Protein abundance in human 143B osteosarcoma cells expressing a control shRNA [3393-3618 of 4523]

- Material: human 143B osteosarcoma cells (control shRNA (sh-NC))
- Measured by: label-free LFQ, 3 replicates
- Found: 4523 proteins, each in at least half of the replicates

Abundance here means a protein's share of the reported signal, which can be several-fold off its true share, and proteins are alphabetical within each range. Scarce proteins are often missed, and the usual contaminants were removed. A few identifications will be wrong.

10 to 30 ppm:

| symbol | protein |
| --- | --- |
| AARS2 | Alanine--tRNA ligase, mitochondrial |
| AATF | Protein AATF |
| ABL2/ABL1 | Tyrosine-protein kinase ABL2 |
| ACADSB | Short/branched chain specific acyl-CoA dehydrogenase, mitochondrial |
| ACAP2 | Arf-GAP with coiled-coil, ANK repeat and PH domain-containing protein 2 |
| ACOT9 | Acyl-coenzyme A thioesterase 9, mitochondrial |
| ACTR10 | Actin-related protein 10 |
| AIFM2 | Ferroptosis suppressor protein 1 |
| AKAP1 | A-kinase anchor protein 1, mitochondrial |
| ALG3 | Dol-P-Man:Man(5)GlcNAc(2)-PP-Dol alpha-1,3-mannosyltransferase |
| ANAPC1 | Anaphase-promoting complex subunit 1 |
| ANKLE2 | Ankyrin repeat and LEM domain-containing protein 2 |
| ANO6 | Anoctamin-6 |
| AP1S1 | AP-1 complex subunit sigma-1A |
| AP1S2 | AP-1 complex subunit sigma-2 |
| APAF1 | Apoptotic protease-activating factor 1 |
| ARHGAP35 | Rho GTPase-activating protein 35 |
| ARHGEF12 | Rho guanine nucleotide exchange factor 12 |
| ARHGEF40 | Rho guanine nucleotide exchange factor 40 |
| ARID4B | AT-rich interactive domain-containing protein 4B |
| ARMC8 | Armadillo repeat-containing protein 8 |
| ASAP1 | Arf-GAP with SH3 domain, ANK repeat and PH domain-containing protein 1 |
| ASH2L | Set1/Ash2 histone methyltransferase complex subunit ASH2 |
| ASPSCR1 | Tether containing UBX domain for GLUT4 |
| ATG9A | Autophagy-related protein 9A |
| ATP2B1 | Plasma membrane calcium-transporting ATPase 1 |
| ATPAF1 | ATP synthase mitochondrial F1 complex assembly factor 1 |
| ATR | Serine/threonine-protein kinase ATR |
| ATXN3 | Ataxin-3 |
| BCAP29 | B-cell receptor-associated protein 29 |
| BCAR1 | Breast cancer anti-estrogen resistance protein 1 |
| BOD1L1 | Biorientation of chromosomes in cell division protein 1-like 1 |
| BUD13 | BUD13 homolog |
| CARMIL2 | Capping protein, Arp2/3 and myosin-I linker protein 2 |
| CASP8 | Caspase-8 |
| CBR3 | Carbonyl reductase [NADPH] 3 |
| CC2D1A | Coiled-coil and C2 domain-containing protein 1A |
| CCNK | Cyclin-K |
| CD58 | Lymphocyte function-associated antigen 3 |
| CDC40 | Pre-mRNA-processing factor 17 |
| CDK6 | Cyclin-dependent kinase 6 |
| CDK7 | Cyclin-dependent kinase 7 |
| CFDP1 | Craniofacial development protein 1 |
| CINP | Cyclin-dependent kinase 2-interacting protein |
| CISD1 | CDGSH iron-sulfur domain-containing protein 1 |
| CLMN | Calmin |
| CNPY3 | Protein canopy homolog 3 |
| COG8 | Conserved oligomeric Golgi complex subunit 8 |
| COL12A1 | Collagen alpha-1(XII) chain |
| CTHRC1 | Collagen triple helix repeat-containing protein 1 |
| DAB2 | Disabled homolog 2 |
| DAPK3 | Death-associated protein kinase 3 |
| DCAF1 | DDB1- and CUL4-associated factor 1 |
| DCK | Deoxycytidine kinase |
| DMAC2L | ATP synthase subunit s, mitochondrial |
| DPYSL5 | Dihydropyrimidinase-related protein 5 |
| DVL2 | Segment polarity protein dishevelled homolog DVL-2 |
| EIF2D | Eukaryotic translation initiation factor 2D |
| EIF4EBP1 | Eukaryotic translation initiation factor 4E-binding protein 1 |
| EIPR1 | EARP and GARP complex-interacting protein 1 |
| ELF1 | ETS-related transcription factor Elf-1 |
| ELP4 | Elongator complex protein 4 |
| EMC3 | ER membrane protein complex subunit 3 |
| ERGIC3 | Endoplasmic reticulum-Golgi intermediate compartment protein 3 |
| EXOC1 | Exocyst complex component 1 |
| EXOSC3 | Exosome complex component RRP40 |
| FAH | Fumarylacetoacetase |
| FAM20B | Glycosaminoglycan xylosylkinase |
| FASTKD5 | FAST kinase domain-containing protein 5, mitochondrial |
| FHIP2A | FHF complex subunit HOOK interacting protein 2A |
| FHL3 | Four and a half LIM domains protein 3 |
| FLOT1 | Flotillin-1 |
| FLYWCH2 | FLYWCH family member 2 |
| FYCO1 | FYVE and coiled-coil domain-containing protein 1 |
| GAK | Cyclin-G-associated kinase |
| GCFC2 | Intron Large complex component GCFC2 |
| GGA3 | ADP-ribosylation factor-binding protein GGA3 |
| GID8 | Glucose-induced degradation protein 8 homolog |
| GINS3 | DNA replication complex GINS protein PSF3 |
| GLTP | Glycolipid transfer protein |
| GOPC | Golgi-associated PDZ and coiled-coil motif-containing protein |
| GORASP2 | Golgi reassembly-stacking protein 2 |
| GRB10 | Growth factor receptor-bound protein 10 |
| GSK3A | Glycogen synthase kinase-3 alpha |
| GTF2H1 | General transcription factor IIH subunit 1 |
| GTF3C3 | General transcription factor 3C polypeptide 3 |
| HARS2 | Histidine--tRNA ligase, mitochondrial |
| HDHD2 | Haloacid dehalogenase-like hydrolase domain-containing protein 2 |
| HEATR5B | HEAT repeat-containing protein 5B |
| INCENP | Inner centromere protein |
| INTS11 | Integrator complex subunit 11 |
| IRGQ | Immunity-related GTPase family Q protein |
| ITPK1 | Inositol-tetrakisphosphate 1-kinase |
| KDM2A | Lysine-specific demethylase 2A |
| KIDINS220 | Kinase D-interacting substrate of 220 kDa |
| KIF13B | Kinesin-like protein KIF13B |
| KIF22 | Kinesin-like protein KIF22 |
| KIF3A | Kinesin-like protein KIF3A |
| KIF7 | Kinesin-like protein KIF7 |
| KNL1 | Outer kinetochore KNL1 complex subunit KNL1 |
| KRI1 | Protein KRI1 homolog |
| LDAH | Lipid droplet-associated hydrolase |
| LENG1 | Leukocyte receptor cluster member 1 |
| LGALSL | Galectin-related protein |
| LMO7 | LIM domain only protein 7 |
| LYSMD2 | LysM and putative peptidoglycan-binding domain-containing protein 2 |
| MACROD1 | ADP-ribose glycohydrolase MACROD1 |
| MAP1S | Microtubule-associated protein 1S |
| MAP2K3 | Dual specificity mitogen-activated protein kinase kinase 3 |
| MAP4K5 | Mitogen-activated protein kinase kinase kinase kinase 5 |
| MAP7D1 | MAP7 domain-containing protein 1 |
| MAP7D3 | MAP7 domain-containing protein 3 |
| MAPK3 | Mitogen-activated protein kinase 3 |
| MAZ | Myc-associated zinc finger protein |
| MED17 | Mediator of RNA polymerase II transcription subunit 17 |
| METTL14 | N(6)-adenosine-methyltransferase non-catalytic subunit METTL14 |
| MIDEAS | Mitotic deacetylase-associated SANT domain protein |
| MIEN1 | Migration and invasion enhancer 1 |
| MINPP1 | Multiple inositol polyphosphate phosphatase 1 |
| MIPEP | Mitochondrial intermediate peptidase |
| MVD | Diphosphomevalonate decarboxylase |
| MYO9B | Unconventional myosin-IXb |
| NDUFAF4 | NADH dehydrogenase [ubiquinone] 1 alpha subcomplex assembly factor 4 |
| NFYC | Nuclear transcription factor Y subunit gamma |
| NHSL2 | NHS-like protein 2 |
| NOA1 | Nitric oxide-associated protein 1 |
| NPEPL1 | Probable aminopeptidase NPEPL1 |
| NSMAF | Protein FAN |
| NT5E | 5'-nucleotidase |
| NUBPL | Iron-sulfur cluster transfer protein NUBPL |
| NUDT16 | U8 snoRNA-decapping enzyme |
| NUF2 | Kinetochore protein Nuf2 |
| OSBPL8 | Oxysterol-binding protein-related protein 8 |
| OTUD7B | OTU domain-containing protein 7B |
| PAAF1 | Proteasomal ATPase-associated factor 1 |
| PARP2 | Poly [ADP-ribose] polymerase 2 |
| PCCA | Propionyl-CoA carboxylase alpha chain, mitochondrial |
| PCIF1 | mRNA (2'-O-methyladenosine-N(6)-)-methyltransferase |
| PDIA5 | Protein disulfide-isomerase A5 |
| PDZD8 | PDZ domain-containing protein 8 |
| PEX11B | Peroxisomal membrane protein 11B |
| PHC2 | Polyhomeotic-like protein 2 |
| PIK3C3 | Phosphatidylinositol 3-kinase catalytic subunit type 3 |
| PIK3R4 | Phosphoinositide 3-kinase regulatory subunit 4 |
| PISD | Phosphatidylserine decarboxylase proenzyme, mitochondrial |
| PLAUR | Urokinase plasminogen activator surface receptor |
| PLK1 | Serine/threonine-protein kinase PLK1 |
| PMVK | Phosphomevalonate kinase |
| POLE | DNA polymerase epsilon catalytic subunit A |
| POLR3A | DNA-directed RNA polymerase III subunit RPC1 |
| POLR3D | DNA-directed RNA polymerase III subunit RPC4 |
| PON2 | Serum paraoxonase/arylesterase 2 |
| PPM1F | Protein phosphatase 1F |
| PPP1R10 | Serine/threonine-protein phosphatase 1 regulatory subunit 10 |
| PPP1R12C | Protein phosphatase 1 regulatory subunit 12C |
| PPP1R13L | RelA-associated inhibitor |
| PPP6R1 | Serine/threonine-protein phosphatase 6 regulatory subunit 1 |
| PRIM2 | DNA primase large subunit |
| PRKCA | Protein kinase C alpha type |
| PSMB8 | Proteasome subunit beta type-8 |
| PVR | Poliovirus receptor |
| RAD51C | DNA repair protein RAD51 homolog 3 |
| RASA3 | Ras GTPase-activating protein 3 |
| RBBP6 | E3 ubiquitin-protein ligase RBBP6 |
| RBM27 | RNA-binding protein 27 |
| REXO4 | RNA exonuclease 4 |
| RHOT1 | Mitochondrial Rho GTPase 1 |
| RIOK3 | Serine/threonine-protein kinase RIO3 |
| RNGTT | mRNA-capping enzyme |
| RPF1 | Ribosome production factor 1 |
| RRAS2 | Ras-related protein R-Ras2 |
| SAMHD1 | Deoxynucleoside triphosphate triphosphohydrolase SAMHD1 |
| SCYL2 | SCY1-like protein 2 |
| SDAD1 | Protein SDA1 homolog |
| SDCBP | Syntenin-1 |
| SELENOT | Thioredoxin reductase-like selenoprotein T |
| SETD3 | Actin-histidine N-methyltransferase |
| SINHCAF | SIN3-HDAC complex-associated factor |
| SLC25A19 | Mitochondrial thiamine pyrophosphate carrier |
| SLX9 | Ribosome biogenesis protein SLX9 homolog |
| SMAP2 | Stromal membrane-associated protein 2 |
| SNCA | Alpha-synuclein |
| SNF8 | Vacuolar-sorting protein SNF8 |
| SPTBN2 | Spectrin beta chain, non-erythrocytic 2 |
| STAT5B/STAT5A | Signal transducer and activator of transcription 5B |
| STK3 | Serine/threonine-protein kinase 3 |
| STUB1 | E3 ubiquitin-protein ligase CHIP |
| STX4 | Syntaxin-4 |
| STX7 | Syntaxin-7 |
| SUGP1 | SURP and G-patch domain-containing protein 1 |
| SYF2 | Pre-mRNA-splicing factor SYF2 |
| TBCC | Tubulin-specific chaperone C |
| TFIP11 | Tuftelin-interacting protein 11 |
| TIMELESS | Protein timeless homolog |
| TIMMDC1 | Complex I assembly factor TIMMDC1, mitochondrial |
| TMEM209 | Transmembrane protein 209 |
| TMEM223 | Transmembrane protein 223 |
| TOM1L2 | TOM1-like protein 2 |
| TSC2 | Tuberin |
| TSC22D2 | TSC22 domain family protein 2 |
| TTC5 | Tetratricopeptide repeat protein 5 |
| TXLNA | Alpha-taxilin |
| TYK2 | Non-receptor tyrosine-protein kinase TYK2 |
| UGT8 | 2-hydroxyacylsphingosine 1-beta-galactosyltransferase |
| USP11 | Ubiquitin carboxyl-terminal hydrolase 11 |
| USP3 | Ubiquitin carboxyl-terminal hydrolase 3 |
| USP47 | Ubiquitin carboxyl-terminal hydrolase 47 |
| USP8 | Ubiquitin carboxyl-terminal hydrolase 8 |
| UTP25 | U3 small nucleolar RNA-associated protein 25 homolog |
| VAT1L | Synaptic vesicle membrane protein VAT-1 homolog-like |
| VPS16 | Vacuolar protein sorting-associated protein 16 homolog |
| VPS18 | Vacuolar protein sorting-associated protein 18 homolog |
| VPS51 | Vacuolar protein sorting-associated protein 51 homolog |
| VPS52 | Vacuolar protein sorting-associated protein 52 homolog |
| WAC | WW domain-containing adapter protein with coiled-coil |
| WASHC4 | WASH complex subunit 4 |
| WASHC5 | WASH complex subunit 5 |
| WRAP53 | Telomerase Cajal body protein 1 |
| WTAP | Pre-mRNA-splicing regulator WTAP |
| YIF1B | Protein YIF1B |
| YRDC | Threonylcarbamoyl-AMP synthase |
| ZC3H13 | Zinc finger CCCH domain-containing protein 13 |
| ZC3HC1 | Zinc finger C3HC-type protein 1 |
| ZCCHC3 | Zinc finger CCHC domain-containing protein 3 |
| ZMIZ2/ZMIZ1 | Zinc finger MIZ domain-containing protein 2 |
| ZNF512 | Zinc finger protein 512 |